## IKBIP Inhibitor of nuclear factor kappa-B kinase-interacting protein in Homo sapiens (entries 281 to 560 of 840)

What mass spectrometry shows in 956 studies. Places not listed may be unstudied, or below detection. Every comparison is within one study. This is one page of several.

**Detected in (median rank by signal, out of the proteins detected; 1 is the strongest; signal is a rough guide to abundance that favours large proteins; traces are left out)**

* 293T cells: #2100 of 7600 (1 study)
* kidney: #1900 of 6400 (1 study)
* keratinocytes: #1500 of 4000 (5 studies, 1000 to 2100)
* OMM2.5 cells: #1400 of 3400 (1 study)
* U251 cells: #1800 of 5400 (3 studies, 1700 to 1800)
* 293T cells (Homo sapiens with Severe acute respiratory syndrome coronavirus 2): #2100 of 7600 (1 study)
* OCI-AML2 cells: #1700 of 5200 (2 studies, 1400 to 2100)
* SK-N-SH cells (Homo sapiens with Japanese encephalitis virus): #1400 of 3200 (1 study)
* PC-3 cells: #1900 of 6400 (9 studies, middle half 1600 to 2400)
* OVCAR-8 cells: #1900 of 6000 (3 studies, 760 to 2200)
* lung adenocarcinoma cells: #2000 of 7100 (2 studies, 1800 to 2300)
* HPNE cells: #1700 of 4900 (1 study)
* Caco-2 cells: #1600 of 4500 (3 studies, 1100 to 3100)
* tumor: #1900 of 6200 (1 study)
* BT40 cells: #1700 of 4600 (1 study)
* urothelial tumoroids: #1500 of 3800 (1 study)
* Panc-1 cells: #2000 of 6200 (6 studies, 1500 to 2100)
* MCF10A cells: #1700 of 4500 (10 studies, middle half 1500 to 1800)
* NCH82 cells: #1300 of 2600 (1 study)
* H441 cells: #2200 of 7600 (3 studies, 680 to 2600)
* HAP1 cells: #2100 of 7100 (9 studies, middle half 1800 to 2600)
* nasal mucosa: #1600 of 4000 (1 study)
* U-87 MG cells: #2200 of 7400 (3 studies, 1500 to 2200)
* ovarian carcinoma: #1700 of 4400 (1 study)
* SQ20B cells: #1400 of 3200 (1 study)
* UPMM2 cells: #1400 of 3000 (1 study)
* SK-N-SH cells (Homo sapiens with West Nile virus): #1400 of 3200 (1 study)
* NCI-H292 cells: #2000 of 6000 (1 study)
* thyroid gland: #1600 of 4100 (2 studies, 1600 to 1700)
* colorectal tumor: #2000 of 6100 (3 studies, 1500 to 2500)
* BT-20 cells: #2000 of 6000 (2 studies, 1400 to 2600)
* lung tumor: #2100 of 6600 (3 studies, 2000 to 4700)
* NCI-H2030 cells: #1900 of 5600 (2 studies, 1800 to 2100)
* MDA-MB-231-LM2 cells: #1900 of 5600 (1 study)
* Kasumi-1 cells: #1900 of 5200 (2 studies)
* MIA PaCa-2 cells: #2000 of 5600 (8 studies, middle half 1500 to 2400)
* HMEC-1 cells: #1500 of 3300 (1 study)
* LNCaP AI cells: #2200 of 6700 (1 study)
* neuroepithelial stem cells: #1500 of 3200 (1 study)
* kidney organoids: #1700 of 4200 (1 study)
* breast: #2200 of 6600 (2 studies, 1800 to 2600)
* IGROV1 cells: #1900 of 5200 (1 study)
* high-grade glioma: #1800 of 4600 (1 study)
* pancreatic duct-like organoids: #1900 of 5200 (2 studies, 1800 to 2100)
* HEK293 cells: #2100 of 6000 (44 studies, middle half 1700 to 2400)
* A2780 cells: #2300 of 7300 (3 studies, 2100 to 2900)
* SET-2 cells: #2100 of 5900 (1 study)
* Hs 766T cells: #1400 of 2700 (1 study)
* RKO cells: #2200 of 6500 (6 studies, 1600 to 3500)
* SW1990 cells: #2300 of 7000 (1 study)
* C-28/I2 cells: #1700 of 3800 (1 study)
* MDA-MB-435 cells: #1200 of 2000 (1 study)
* OVCAR-3 cells: #2600 of 8700 (2 studies, 2500 to 2600)
* UM-UC-3 cells: #1800 of 4100 (2 studies, 1500 to 2000)
* KG-1 cells: #2100 of 6000 (1 study)
* MelJuSo cells: #2300 of 6700 (1 study)
* OCI-Ly1 cells: #2500 of 7900 (1 study)
* skull: #1800 of 4200 (2 studies, 1500 to 2100)
* pelvis bone marrow: #2100 of 5500 (1 study)
* cervical squamous cell carcinoma cells: #2200 of 6300 (1 study)
* AML cells: #2200 of 6000 (3 studies, 1800 to 3000)
* ascending colon: #1300 of 2300 (1 study)
* cultured cancer cells: #2600 of 8300 (1 study)
* colon: #2100 of 5800 (2 studies, 1500 to 2800)
* Ramos cells: #2300 of 6600 (1 study)
* bronchoalveolar lavage fluid: #1900 of 4600 (1 study)
* A673 cells: #2200 of 5900 (2 studies, 1200 to 3200)
* iPSC-derived macrophages: #1900 of 4500 (4 studies, 1500 to 2300)
* HCCLM3 cells: #2200 of 5800 (1 study)
* SW480 cells: #2400 of 6900 (7 studies, 1400 to 3800)
* A431/CCKBR cells: #1700 of 3500 (1 study)
* HL-60 cells: #2100 of 5500 (2 studies, 1100 to 3100)
* induced neurons: #2200 of 5900 (3 studies, 1800 to 3400)
* HEK293 Flp-In cells: #2600 of 8400 (1 study)
* UT-7 cells: #2200 of 5900 (1 study)
* TEX cells: #2400 of 6800 (1 study)
* epidermis: #1300 of 1900 (1 study)
* HaCaT cells: #2700 of 8400 (3 studies, 2700 to 3100)
* neutrophils: #1800 of 3800 (2 studies, 490 to 3100)
* glioma stem cells: #2500 of 7000 (3 studies, 1800 to 2500)
* HEK293T cells: #2200 of 5800 (34 studies, middle half 2000 to 2900)
* NCI-H1975 cells: #2600 of 7900 (1 study)
* WPMY-1 cells: #1600 of 3100 (1 study)
* DLD-1 cells: #2600 of 7800 (4 studies, 1800 to 4300)
* urothelial tumor cells: #1800 of 3700 (1 study)
* hTERT-BJ-5ta fibroblasts: #1400 of 2300 (1 study)
* PNT1A cells: #2200 of 5300 (1 study)
* SUIT-2 cells: #1500 of 2500 (1 study)
* UPMM3 cells: #1700 of 3200 (1 study)
* carotid atherosclerotic plaque: #2000 of 4400 (1 study)
* OCI-AML3 cells: #2000 of 4300 (3 studies, 1600 to 2300)
* neuroblastoma cells: #1800 of 3800 (1 study)
* EBC-1 cells: #2100 of 5000 (2 studies, 1900 to 2300)
* Mast97 cells: #2800 of 8700 (1 study)
* H1299 cells: #2600 of 7300 (3 studies, 2500 to 2600)
* MKN45 cells: #1500 of 2400 (1 study)
* KYSE-270 cells: #2700 of 8300 (1 study)
* ES-2 cells: #2100 of 4800 (1 study)
* Huh7 xenograft tumor (Homo sapiens with Mus musculus): #2000 of 4400 (1 study)
* aortic valve: #1900 of 3800 (1 study)
* patient-derived glioblastoma cells: #1900 of 4100 (1 study)
* iPSC-derived microglia: #2500 of 6700 (2 studies, 2400 to 2600)
* MO3.13 cells: #1500 of 2400 (2 studies, 1100 to 2000)
* vertebra: #2300 of 5700 (1 study)
* monocyte-derived macrophages: #2300 of 5700 (6 studies, 2000 to 2700)
* A375R cells: #2300 of 5600 (1 study)
* embryoid bodies: #2600 of 7200 (1 study)
* T47D cells: #2100 of 4700 (2 studies, 1800 to 2500)
* subcutaneous adipose tissue: #2100 of 4800 (2 studies, 1800 to 2500)
* SK-MEL-147 cells: #2800 of 8000 (1 study)
* QBI-293 cells: #2600 of 7000 (1 study)
* neural progenitor cells: #2700 of 7300 (3 studies, 2500 to 3600)
* hESC-derived organoids: #2600 of 7200 (1 study)
* SCaBER cells: #2300 of 5400 (1 study)
* visceral adipose tissue: #1600 of 2500 (1 study)
* TT cells: #2800 of 8100 (1 study)
* DAOY cells: #2400 of 5900 (2 studies, 2000 to 2900)
* breast tumor: #2200 of 4800 (2 studies, 1600 to 2800)
* THP-1 cells: #2500 of 6000 (11 studies, middle half 2200 to 3000)
* NB1 cells: #2900 of 8300 (2 studies, 2300 to 3500)
* KM12 cells: #2400 of 5500 (2 studies, 1800 to 2900)
* glioblastoma stem cells: #1700 of 2900 (2 studies, 1100 to 2400)
* SD-1 cells: #2400 of 5700 (1 study)
* NALM-6 cells: #2900 of 8100 (1 study)
* SH-SY5Y cells: #2800 of 7500 (12 studies, middle half 2200 to 3200)
* CD4+ T cells: #2800 of 7700 (2 studies, 1700 to 3900)
* KCNR cells: #3000 of 8700 (1 study)
* lung: #2400 of 5300 (6 studies, 1700 to 4100)
* MV4-11 cells: #2700 of 7000 (4 studies, 2400 to 4100)
* KBM-7 cells: #2800 of 7500 (1 study)
* iPSC-derived cardiomyocytes: #2600 of 6200 (5 studies, 1600 to 4000)
* SCC13 cells: #2200 of 4400 (1 study)
* T-ALL cells: #2800 of 7500 (1 study)
* gastric cancer cell lines: #2800 of 7500 (1 study)
* oral squamous cell carcinoma: #2200 of 4600 (1 study)
* H1944 cells: #1700 of 2700 (1 study)
* MCF-7 cells: #2700 of 6900 (15 studies, middle half 1700 to 3600)
* AML blasts: #2500 of 5800 (2 studies, 1800 to 3200)
* 451Lu cells: #2100 of 4000 (1 study)
* SK-N-BE(2) cells: #2700 of 6600 (2 studies, 2200 to 3100)
* GP2d cells: #2700 of 6700 (1 study)
* small airway: #1700 of 2600 (1 study)
* THP-1 macrophages: #2500 of 5500 (6 studies, 1600 to 3100)
* muscle-tendon tissue: #1800 of 3000 (1 study)
* peripheral blood mononuclear cells: #2600 of 6300 (3 studies, 2600 to 3100)
* HMy2.C1R cells: #2900 of 7700 (1 study)
* HGEK-16 gingival keratinocytes (Homo sapiens with Aggregatibacter aphrophilus): #1900 of 3300 (1 study)
* HGEK-16 gingival keratinocytes (Homo sapiens with Aggregatibacter actinomycetemcomitans): #1900 of 3300 (1 study)
* HD-MB03 cells: #2200 of 4300 (2 studies, 1800 to 2700)
* HEL92.1.7 cells: #2600 of 5800 (1 study)
* A431 cells: #3000 of 7900 (3 studies, 2300 to 3400)
* telencephalic organoids: #2600 of 5900 (1 study)
* urinary bladder: #2300 of 4600 (1 study)
* LM3 cells: #2500 of 5300 (1 study)
* germinal vesicle oocytes: #2700 of 6000 (1 study)
* NCI-H929 cells: #3200 of 8500 (1 study)
* platelets: #2100 of 3600 (2 studies, 1700 to 2400)
* LGG275 astrocytoma cells: #2500 of 5300 (1 study)
* KM12L4a cells: #2600 of 5600 (1 study)
* pancreatic stellate cells: #2300 of 4200 (1 study)
* cardiac organoids: #2400 of 5000 (2 studies, 2200 to 2700)
* HPDE cells: #1700 of 2500 (1 study)
* blood platelets: #2200 of 4100 (1 study)
* skin: #1900 of 3000 (3 studies, 1400 to 2000)
* vertebra bone marrow: #2600 of 5400 (1 study)
* urothelial cells: #3000 of 7500 (1 study)
* epidermis of skin equivalent: #2100 of 3700 (1 study)
* A375 cells: #2700 of 6000 (12 studies, middle half 1600 to 3000)
* cancer cell lines: #2900 of 6900 (2 studies, 2100 to 3700)
* RPMI-8226 cells: #2800 of 6200 (2 studies, 2300 to 3200)
* paraganglioma: #2100 of 3500 (1 study)
* MAST109 cells: #3300 of 8700 (1 study)
* Expi293F cells: #2100 of 3400 (1 study)
* sonicate fluid: #1900 of 2700 (1 study)
* teratoma: #2100 of 3400 (1 study)
* HaCaT cells (Homo sapiens with Human alphaherpesvirus 1): #2700 of 5800 (1 study)
* low-density neutrophils: #2000 of 3200 (1 study)
* KURAMOCHI cells: #2500 of 5100 (1 study)
* OECM-1 cells: #2900 of 6700 (1 study)
* prostate cancer cells: #3300 of 8400 (2 studies, 1000 to 5600)
* OCI-AML5 cells: #2800 of 5900 (1 study)
* T cells: #2400 of 4400 (1 study)
* EOL-1 cells: #2800 of 5900 (1 study)
* HGEK-16 gingival keratinocytes: #2000 of 3100 (1 study)
* ME-1 cells: #2800 of 5800 (1 study)
* SNU-C5 cells (Homo sapiens with Escherichia coli): #3500 of 9100 (1 study)
* OVSAHO cells: #2600 of 5000 (1 study)
* U1 cells (Homo sapiens with Human immunodeficiency virus 1): #2900 of 6400 (1 study)
* cerebral organoids: #3200 of 7500 (3 studies, 1400 to 3800)
* cardiac microtissue: #2100 of 3300 (1 study)
* KM12C cells: #3000 of 6800 (1 study)
* choroid plexus organoids: #2900 of 6300 (1 study)
* RC-K8 cells: #3200 of 7800 (1 study)
* 92-1 cells: #2000 of 2900 (1 study)
* iPSC-derived neural cells: #3300 of 8300 (1 study)
* THP-1 cells (Homo sapiens with Semliki Forest virus): #2600 of 4900 (1 study)
* trophoblast stem cells: #2700 of 5200 (2 studies, 2600 to 2700)
* SNU-C5 cells: #3300 of 8000 (1 study)
* K562 cells: #3100 of 6900 (14 studies, middle half 2000 to 3600)
* urothelial cells (Homo sapiens with BK polyomavirus): #3200 of 7500 (1 study)
* HCT116 cells: #3000 of 6700 (19 studies, middle half 2500 to 3400)
* HGEK-16 gingival keratinocytes (Homo sapiens with Aggregatibacter aphrophilus with Aggregatibacter actinomycetemcomitans): #2100 of 3300 (1 study)
* embryonic stem cells: #3200 of 7200 (5 studies, 2300 to 3600)
* iPSC-derived midbrain dopaminergic neurons: #3100 of 6800 (2 studies, 2500 to 3700)
* Ewing sarcoma xenograft tumors (Homo sapiens with Mus musculus): #2800 of 5600 (1 study)
* HEK293T cells (Homo sapiens with Severe acute respiratory syndrome coronavirus 2): #2700 of 5200 (1 study)
* JSQ-3 cells: #2100 of 3300 (1 study)
* differentiated neurons: #2100 of 3200 (1 study)
* diffuse intrinsic pontine glioma cells: #2300 of 3800 (1 study)
* cultured breast cell line: #3100 of 6900 (1 study)
* PEO1 cells: #3000 of 6300 (1 study)
* jejunal enteroids: #3100 of 6700 (1 study)
* PL-21 cells: #2900 of 5700 (1 study)
* KM12SM cells: #3100 of 6700 (1 study)
* ChiPS4 cells: #2400 of 3900 (1 study)
* KG-1a cells: #3000 of 6000 (1 study)
* HSC-6 cells: #2200 of 3200 (1 study)
* pancreatic neuroendocrine neoplasm: #3200 of 7000 (1 study)
* colorectal cancer organoids: #3100 of 6400 (1 study)
* adrenal gland: #3200 of 6900 (2 studies, 2000 to 4400)
* Mono-Mac-6 cells: #3000 of 6000 (1 study)
* peripheral blood leukemia cells: #2900 of 5600 (2 studies, 2800 to 3000)
* induced hepatocytes: #3000 of 5900 (1 study)
* Caco-2 cells (Homo sapiens with Severe acute respiratory syndrome coronavirus 2): #2800 of 5100 (4 studies, 1600 to 3100)
* iPSC-derived dopaminergic neurons: #3700 of 8800 (1 study)
* MM6 cells: #3000 of 5900 (1 study)
* pancreatic tumor epithelium: #2200 of 3200 (1 study)
* OV81.2 cells: #3300 of 7200 (1 study)
* thoracic aorta: #3200 of 6800 (1 study)
* NCI-H1568 cells: #3300 of 7200 (1 study)
* MCF7 and T47D cells: #3400 of 7400 (1 study)
* hematopoietic stem cells: #2400 of 3500 (1 study)
* colon cancer cells: #3200 of 6100 (1 study)
* liver: #2900 of 5100 (11 studies, middle half 2200 to 3200)
* stem cell-derived cerebral organoids: #3000 of 5600 (1 study)
* liver metastasis: #3400 of 7000 (1 study)
* 22Rv1 cells: #3100 of 5900 (4 studies, 2700 to 4300)
* pelvis: #3000 of 5400 (1 study)
* U-937 cells: #3300 of 6400 (3 studies, 2700 to 3400)
* iPSC-derived neurons: #3400 of 6900 (3 studies, 2800 to 4100)
* SK-N-BE(2) cells (Homo sapiens with Human alphaherpesvirus 3): #3100 of 5600 (1 study)
* iPSC-derived retinal pigment epithelium: #3600 of 7600 (1 study)
* HT-29 cells: #3800 of 8300 (4 studies, 2900 to 4600)
* CD8+ CAR-T cells: #3300 of 6400 (1 study)
* NT2-D1 cells: #2900 of 4800 (1 study)
* induced pluripotent stem cells: #3700 of 7800 (11 studies, middle half 3200 to 3900)
* peripheral blood AML blasts: #3200 of 5500 (1 study)
* HEL cells: #3200 of 5500 (1 study)
* skin organoid epidermis: #3600 of 7100 (1 study)
* NBL-S cells: #2700 of 3900 (1 study)
* stem cell-derived cardiomyocyte aggregates: #2700 of 4000 (1 study)
* intermediate monocytes: #2800 of 4100 (1 study)
* bone marrow plasma cells: #3300 of 5900 (1 study)
* BE(2)-C cells: #3800 of 7400 (1 study)
* CD34+ bone marrow cells: #2800 of 4100 (1 study)
* colon mucosa: #3000 of 4600 (2 studies, 2800 to 3100)
* JJN-3 cells: #4100 of 8400 (1 study)
* SW620 cells: #3700 of 6800 (3 studies, 2400 to 3800)
* D283 Med cells: #4400 of 9600 (1 study)
* medulloblastoma tumor: #4100 of 8300 (1 study)
* organotypic epidermis: #3700 of 6700 (1 study)
* MDA-MB-468 cells: #4700 of 11000 (1 study)
* SEM cells: #4100 of 8100 (1 study)
* skull bone marrow: #3000 of 4300 (1 study)
* soleus muscle: #3500 of 5800 (1 study)
* HCT-15 cells: #3500 of 5900 (2 studies, 3100 to 3900)
* SKM-1 cells: #3600 of 6000 (1 study)
* Jurkat cells: #4300 of 8300 (2 studies, 3600 to 4900)
* Merkel cell carcinoma xenograft tumor (Homo sapiens with Mus musculus): #4900 of 11000 (1 study)
* enteroids: #3700 of 6300 (1 study)
* leukemic stem/progenitor cells: #4200 of 7800 (1 study)
* patient-derived tumoroids: #3900 of 6600 (1 study)
* mobilized peripheral blood CD34+ cells: #4400 of 8300 (1 study)
* Burkitt lymphoma tumor: #3300 of 4900 (1 study)
* AMO-1 cells: #3500 of 5300 (1 study)
* medulloblastoma: #4200 of 7700 (2 studies, 4000 to 4300)
* mammary xenograft tumor (Homo sapiens with Mus musculus): #4400 of 8100 (1 study)
* COR-L24 cells: #4500 of 8500 (1 study)
* 2-cell embryo: #3800 of 6100 (1 study)
* intestinal epithelial cell monolayers: #3700 of 5500 (1 study)